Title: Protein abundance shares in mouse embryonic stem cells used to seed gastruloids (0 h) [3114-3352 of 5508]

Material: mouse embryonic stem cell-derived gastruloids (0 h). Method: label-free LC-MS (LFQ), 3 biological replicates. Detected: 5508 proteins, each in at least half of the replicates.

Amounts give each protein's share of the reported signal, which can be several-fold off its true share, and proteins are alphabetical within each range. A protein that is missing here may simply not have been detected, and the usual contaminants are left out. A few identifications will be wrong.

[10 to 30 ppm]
Aak1 (AP2-associated protein kinase 1) [Q3UHJ0]; Abr (Active breakpoint cluster region-related protein) [Q5SSL4]; Abt1 (Activator of basal transcription 1) [Q9QYL7]; Actr10 (Actin-related protein 10) [Q9QZB7]; Ado (2-aminoethanethiol dioxygenase) [Q6PDY2]; Aldh5a1 (Succinate-semialdehyde dehydrogenase, mitochondrial) [Q8BWF0]; Aldh6a1 (Methylmalonate-semialdehyde/malonate-semialdehyde dehydrogenase [acylating], mitochondrial) [Q9EQ20]; Ank3 (480-kDa ankyrinG) [W6PPR4]; Ankmy2 (Ankyrin repeat and MYND domain-containing protein 2) [Q3TPE9]; Apoe (Apolipoprotein E) [P08226]; Arid3a (AT-rich interactive domain-containing protein 3A) [Q62431]; Ark2n (Protein ARK2N) [Q8BH50]; Arl1 (ADP-ribosylation factor-like protein 1) [P61211]; Arl6 (ADP-ribosylation factor-like protein 6) [O88848]; Arln (Sarcoplasmic/endoplasmic reticulum calcium ATPase regulator ARLN) [Q99M08]; Armt1 (Damage-control phosphatase ARMT1) [A6H630]; Atp6v0a1 (V-type proton ATPase 116 kDa subunit a 1) [Q9Z1G4].
Atp6v1f (V-type proton ATPase subunit F) [Q9D1K2]; Baz1a (Bromodomain adjacent to zinc finger domain protein 1A) [O88379]; Bin1 (Myc box-dependent-interacting protein 1) [O08539]; Blvra (Biliverdin reductase A) [Q9CY64]; Bub1 (Mitotic checkpoint serine/threonine-protein kinase BUB1) [O08901]; Capn1 (Calpain-1 catalytic subunit) [O35350]; Cast (Calpastatin) [P51125]; Cbfb (Core-binding factor subunit beta) [Q08024]; Ccdc9 (Coiled-coil domain-containing protein 9) [Q8VC31]; Ccz1 (Vacuolar fusion protein CCZ1 homolog) [Q8C1Y8]; Cd151 (CD151 antigen) [O35566]; Cdkal1 (Threonylcarbamoyladenosine tRNA methylthiotransferase) [Q91WE6]; Cfap20 (Cilia- and flagella-associated protein 20) [Q8BTU1]; Chchd10 (CHCH domain-containing protein) [Q2V056]; Chmp5 (Charged multivesicular body protein 5) [Q9D7S9]; Ckmt1 (Creatine kinase U-type, mitochondrial) [P30275]; Clybl (Citramalyl-CoA lyase, mitochondrial) [Q8R4N0].
Cnpy3 (Protein canopy homolog 3) [Q9DAU1]; Cog1 (Conserved oligomeric Golgi complex subunit 1) [Q9Z160]; Cog3 (Conserved oligomeric Golgi complex subunit 3) [Q8CI04]; Crym (Ketimine reductase mu-crystallin) [O54983]; Cstf2t (Cleavage stimulation factor subunit 2 tau variant) [Q8C7E9]; Ctsz (Cathepsin Z) [Q9WUU7]; Custos (Protein CUSTOS) [Q3UY34]; Cwf19l2 (CWF19-like protein 2) [Q8BG79]; D8Ertd738e (Leydig cell tumor 10 kDa protein homolog) [Q8R1F0]; Dab2ip (Disabled homolog 2-interacting protein) [Q3UHC7]; Dag1 (Dystroglycan 1) [Q62165]; Dctn5 (Dynactin subunit 5) [Q9QZB9]; Dlgap4 (Disks large-associated protein 4) [B1AZP2]; Dnajb12 (DnaJ homolog subfamily B member 12) [Q9QYI4]; Dnajc5 (DnaJ homolog subfamily C member 5) [P60904]; Dock1 (Dedicator of cytokinesis protein 1) [Q8BUR4]; Dpp9 (Dipeptidyl peptidase 9) [Q8BVG4].
Dr1 (Protein Dr1) [Q91WV0]; Drap1 (Dr1-associated corepressor) [Q9D6N5]; Eci2 (Enoyl-CoA delta isomerase 2) [Q9WUR2]; Edrf1 (Erythroid differentiation-related factor 1) [Q6GQV7]; Eif1a (Eukaryotic translation initiation factor 1A) [Q60872]; Eipr1 (EARP and GARP complex-interacting protein 1) [Q8K0G5]; Eloa (Elongin-A) [Q8CB77]; Ep400 (E1A-binding protein p400) [Q8CHI8]; Epn2 (Epsin-2) [Q8CHU3]; Esrrb (Steroid hormone receptor ERR2) [Q61539]; Esyt2 (Extended synaptotagmin-2) [Q3TZZ7]; Exoc7 (Exocyst complex component 7) [O35250]; Fam91a1 (Protein FAM91A1) [Q3UVG3]; Fat1 (FAT atypical cadherin 1) [F2Z4A3]; Fbxl18 (Uncharacterized protein) [Q3U4A0]; Fhl3 (Four and a half LIM domains protein 3) [Q9R059]; Flot1 (Flotillin-1) [O08917].
Fn1 (Fibronectin) [P11276]; Fntb (Protein farnesyltransferase subunit beta) [Q8K2I1]; Galnt7 (N-acetylgalactosaminyltransferase 7) [Q80VA0]; Gatd3 (Glutamine amidotransferase-like class 1 domain-containing protein 3, mitochondrial) [Q9D172]; Ghitm (Growth hormone-inducible transmembrane protein) [Q91VC9]; Gins1 (DNA replication complex GINS protein PSF1) [Q9CZ15]; Glrx5 (Glutaredoxin-related protein 5, mitochondrial) [Q80Y14]; Gm20509 (Predicted gene 20509) [G3UZF1]; Gmppa (Mannose-1-phosphate guanylyltransferase regulatory subunit alpha) [Q922H4]; Gnpat (Dihydroxyacetone phosphate acyltransferase) [P98192]; Golga2 (Golgin subfamily A member 2) [Q921M4]; Gosr1 (Golgi SNAP receptor complex member 1) [O88630]; Gosr2 (Golgi SNAP receptor complex member 2) [O35166]; Gpa33 (Cell surface A33 antigen) [Q9JKA5]; Gpatch4 (G patch domain-containing protein 4) [Q3TFK5]; Gpc4 (Glypican-4) [P51655]; Gtf3c5 (General transcription factor 3C polypeptide 5) [Q8R2T8].
H1f10 (H1 histone family, member X) [Q80ZM5]; Hmgn1 (Non-histone chromosomal protein HMG-14) [P18608]; Igfbp2 (Insulin-like growth factor-binding protein 2) [P47877]; Ina (Alpha-internexin) [P46660]; Isg20l2 (Interferon-stimulated 20 kDa exonuclease-like 2) [Q3U1G5]; Ist1 (IST1 homolog) [Q9CX00]; Itpr1 (Inositol 1,4,5-trisphosphate-gated calcium channel ITPR1) [P11881]; Kdm4c (Lysine-specific demethylase 4C) [Q8VCD7]; Kifbp (KIF-binding protein) [Q6ZPU9]; Lamtor2 (Ragulator complex protein LAMTOR2) [Q9JHS3]; Lamtor3 (Ragulator complex protein LAMTOR3) [O88653]; Lgmn (Legumain) [O89017]; Lpcat3 (Lysophospholipid acyltransferase 5) [Q91V01]; Lsm7 (U6 snRNA-associated Sm-like protein LSm7) [Q9CQQ8]; Lzic (Protein LZIC) [Q8K3C3]; Lztfl1 (Leucine zipper transcription factor-like protein 1) [Q9JHQ5]; Maged2 (Melanoma-associated antigen D1) [Q99PB4].
Man2b1 (Lysosomal alpha-mannosidase) [O09159]; Map2k3 (Dual specificity mitogen-activated protein kinase kinase 3) [O09110]; Map7 (Ensconsin) [O88735]; Mdp1 (Magnesium-dependent phosphatase 1) [Q9D967]; Med20 (Mediator of RNA polymerase II transcription subunit 20) [Q9R0X0]; Med24 (Mediator of RNA polymerase II transcription subunit 24) [Q99K74]; Med6 (Mediator of RNA polymerase II transcription subunit 6) [Q921D4]; Mepce (7SK snRNA methylphosphate capping enzyme) [Q8K3A9]; Mrpl14 (Large ribosomal subunit protein uL14m) [Q9D1I6]; Mrpl24 (Large ribosomal subunit protein uL24m) [Q9CQ06]; Mrpl28 (Large ribosomal subunit protein bL28m) [Q9D1B9]; Mrpl38 (Large ribosomal subunit protein mL38) [Q8K2M0]; Mrps28 (Small ribosomal subunit protein bS1m) [Q9CY16]; Msi2 (RNA-binding protein Musashi homolog 2) [Q920Q6]; Mtarc2 (Mitochondrial amidoxime reducing component 2) [Q922Q1]; Mtif2 (Translation initiation factor IF-2, mitochondrial) [Q91YJ5]; Myo6 (Unconventional myosin-VI) [Q64331].
Naf1 (H/ACA ribonucleoprotein complex non-core subunit NAF1) [Q3UMQ8]; Naxd (ATP-dependent (S)-NAD(P)H-hydrate dehydratase) [Q9CZ42]; Ndufaf1 (Complex I intermediate-associated protein 30, mitochondrial) [Q9CWX2]; Ndufb7 (NADH dehydrogenase [ubiquinone] 1 beta subcomplex subunit 7) [Q9CR61]; Ndufb8 (NADH dehydrogenase [ubiquinone] 1 beta subcomplex subunit 8, mitochondrial) [Q9D6J5]; Ndufb9 (NADH dehydrogenase [ubiquinone] 1 beta subcomplex subunit 9) [Q9CQJ8]; Ndufs4 (NADH dehydrogenase [ubiquinone] iron-sulfur protein 4, mitochondrial) [Q9CXZ1]; Ndufs5 (NADH dehydrogenase [ubiquinone] iron-sulfur protein 5) [Q99LY9]; Ndufs8 (NADH dehydrogenase [ubiquinone] iron-sulfur protein 8, mitochondrial) [Q8K3J1]; Nek9 (Serine/threonine-protein kinase Nek9) [Q8K1R7]; Nelfe (Negative elongation factor E) [P19426]; Nf2 (Merlin) [P46662]; Nfyc (Nuclear transcription factor Y subunit gamma) [P70353]; Nrbp1 (Nuclear receptor-binding protein) [Q99J45]; Nudt2 (Bis(5'-nucleosyl)-tetraphosphatase [asymmetrical]) [P56380]; Nudt9 (ADP-ribose pyrophosphatase, mitochondrial) [Q8BVU5]; Obsl1 (Obscurin-like protein 1) [D3YYU8].
Oxa1l (Mitochondrial inner membrane protein OXA1L) [Q8BGA9]; Parp2 (Poly [ADP-ribose] polymerase 2) [O88554]; Patz1 (POZ (BTB) and AT hook-containing zinc finger 1) [Q5NBY9]; Pcyox1l (Prenylcysteine oxidase 1-like) [Q8C7K6]; Pdcd2 (Programmed cell death protein 2) [P46718]; Pdia5 (Protein disulfide-isomerase A5) [Q921X9]; Pex11b (Peroxisomal membrane protein 11B) [Q9Z210]; Phpt1 (14 kDa phosphohistidine phosphatase) [Q9DAK9]; Pi4ka (Phosphatidylinositol 4-kinase alpha) [E9Q3L2]; Pip4p2 (Type 2 phosphatidylinositol 4,5-bisphosphate 4-phosphatase) [Q9CZX7]; Plcd1 (1-phosphatidylinositol 4,5-bisphosphate phosphodiesterase delta-1) [Q8R3B1]; Plekhf1 (Pleckstrin homology domain-containing family F member 1) [Q3TB82]; Pms1 (PMS1 homolog 1, mismatch repair system component) [Q8K119]; Pnpla6 (Patatin-like phospholipase domain-containing protein 6) [Q3TRM4]; Pnpo (Pyridoxine-5'-phosphate oxidase) [Q91XF0]; Podxl (Podocalyxin) [Q9R0M4]; Pou2f1/Pou2f3 (POU domain, class 2, transcription factor 1) [P25425].
Ppie (Peptidyl-prolyl cis-trans isomerase E) [Q9QZH3]; Ppp4r3b (Serine/threonine-protein phosphatase 4 regulatory subunit 3B) [Q922R5]; Pqbp1 (Polyglutamine-binding protein 1) [Q91VJ5]; Prkag1 (5'-AMP-activated protein kinase subunit gamma-1) [O54950]; Psmg3 (Proteasome assembly chaperone 3) [Q9CZH3]; Ptk2b (Protein-tyrosine kinase 2-beta) [Q9QVP9]; Ptpn12 (Tyrosine-protein phosphatase non-receptor type 12) [P35831]; Q3U6N9 (UPF0488 protein C8orf33 homolog); Rab23 (Ras-related protein Rab-23) [P35288]; Rab4a (Ras-related protein Rab-4A) [P56371]; Rad51 (DNA repair protein RAD51 homolog 1) [Q08297]; Rala (Ras-related protein Ral-A) [P63321]; Rasa1 (Ras GTPase-activating protein 1) [E9PYG6]; Rbm4 (RNA-binding protein 4) [Q8C7Q4]; Rbm42 (RNA-binding protein 42) [Q91V81]; Rheb (GTP-binding protein Rheb) [Q921J2]; Riok3 (Serine/threonine-protein kinase RIO3) [Q9DBU3].
Riox1 (Ribosomal oxygenase 1) [Q9JJF3]; Rlim (E3 ubiquitin-protein ligase RLIM) [Q9WTV7]; Rnf17 (RING finger protein 17) [Q99MV7]; Rpusd2 (Pseudouridylate synthase RPUSD2) [Q149F1]; Rsrc2 (Arginine/serine-rich coiled-coil protein 2) [A2RTL5]; Saal1 (Protein SAAL1) [Q9D2C2]; Samd4b (Protein Smaug homolog 2) [Q80XS6]; Scamp1 (Secretory carrier-associated membrane protein 1) [Q8K021]; Sco1 (Protein SCO1 homolog, mitochondrial) [Q5SUC9]; Sdf2l1 (Stromal cell-derived factor 2-like protein 1) [Q9ESP1]; Sdhc (Succinate dehydrogenase cytochrome b560 subunit, mitochondrial) [Q9CZB0]; Sgo2a (Shugoshin 2A) [Q7TSY8]; Shoc2 (Leucine-rich repeat protein SHOC-2) [O88520]; Sinhcaf (SIN3-HDAC complex-associated factor) [Q8C8M1]; Slc38a4 (Sodium-coupled neutral amino acid transporter 4) [Q8R1S9]; Slc39a7 (Zinc transporter SLC39A7) [Q31125]; Slc4a1ap (Solute carrier family 4 (anion exchanger), member 1, adaptor protein) [E9Q585].
Smarcal1 (SWI/SNF-related matrix-associated actin-dependent regulator of chromatin subfamily A-like protein 1) [Q8BJL0]; Smc6 (Structural maintenance of chromosomes protein 6) [Q924W5]; Snx4 (Sorting nexin-4) [Q91YJ2]; Spcs3 (Signal peptidase complex subunit 3) [Q6ZWQ7]; Srp14 (Signal recognition particle 14 kDa protein) [P16254]; Stag1 (Cohesin subunit SA-1) [Q9D3E6]; Stam2 (Signal transducing adapter molecule 2) [O88811]; Stim1 (Stromal interaction molecule 1) [P70302]; Strn3 (Striatin-3) [Q9ERG2]; Sumf2 (Inactive C-alpha-formylglycine-generating enzyme 2) [Q8BPG6]; Syf2 (Pre-mRNA-splicing factor SYF2) [Q9D198]; Tanc1 (Protein TANC1) [Q0VGY8]; Tarbp1 (tRNA (guanosine(18)-2'-O)-methyltransferase TARBP1) [E9Q368]; Tbce (Tubulin-specific chaperone E) [Q8CIV8]; Tcea3 (Transcription elongation factor A protein 3) [P23881]; Tdp1 (Tyrosyl-DNA phosphodiesterase 1) [Q8BJ37]; Tfb1m (Dimethyladenosine transferase 1, mitochondrial) [Q8JZM0].
Thoc7 (THO complex subunit 7 homolog) [Q7TMY4]; Timm17b (Mitochondrial import inner membrane translocase subunit Tim17-B) [Q9Z0V7]; Toe1 (Target of EGR1 protein 1) [Q9D2E2]; Trappc5 (Trafficking protein particle complex subunit 5) [Q9CQA1]; Trappc8 (TPPC8 first Ig-like domain-containing protein) [Q8BJI6]; Trim27 (Zinc finger protein RFP) [Q62158]; Trim32 (E3 ubiquitin-protein ligase TRIM32) [Q8CH72]; Triobp (TRIO and F-actin-binding protein) [Q99KW3]; Trmt5 (tRNA (guanine(37)-N(1))-methyltransferase) [Q9D0C4]; Ttc4 (Tetratricopeptide repeat protein 4) [Q8R3H9]; Tyw1 (S-adenosyl-L-methionine-dependent tRNA 4-demethylwyosine synthase TYW1) [Q8BJM7]; Ufc1 (Ubiquitin-fold modifier-conjugating enzyme 1) [Q9CR09]; Ung (Uracil-DNA glycosylase) [P97931]; Upf3b (UPF3 regulator of nonsense transcripts homolog B (yeast)) [Q3ULL6]; Uqcrh (Cytochrome b-c1 complex subunit 6, mitochondrial) [P99028]; Usp22 (Ubiquitin carboxyl-terminal hydrolase 22) [Q5DU02]; Vkorc1l1 (Vitamin K epoxide reductase complex subunit 1-like protein 1) [Q6TEK5].
Vmp1 (Vacuole membrane protein 1) [Q99KU0]; Vps11 (Vacuolar protein sorting-associated protein 11 homolog) [Q91W86]; Vps13c (Intermembrane lipid transfer protein VPS13C) [Q8BX70]; Vps33b (Vacuolar protein sorting-associated protein 33B) [P59016]; Wasf2 (Actin-binding protein WASF2) [Q8BH43]; Wdfy1 (WD repeat and FYVE domain-containing protein 1) [E9Q4P1]; Wdr48 (WD repeat-containing protein 48) [Q8BH57]; Wdr89 (WD repeat-containing protein 89) [Q9D0R9]; Yes1 (Tyrosine-protein kinase Yes) [Q04736]; Zmat2 (Zinc finger matrin-type protein 2) [Q9CPW7]; Zmym1 (Zinc finger, MYM domain containing 1) [Q3TJB1]; Znf106 (Zinc finger protein 106) [O88466]; Znf280c (Zinc finger protein 280C) [Q6P3Y5]; Znf330 (Zinc finger protein 330) [Q922H9]; Znf462 (Zinc finger protein 462) [B1AWL2]; Znf593 (Zinc finger protein 593) [Q9DB42]; Znf609 (Zinc finger protein 609) [Q8BZ47].
Znhit6 (Box C/D snoRNA protein 1) [Q3UFB2].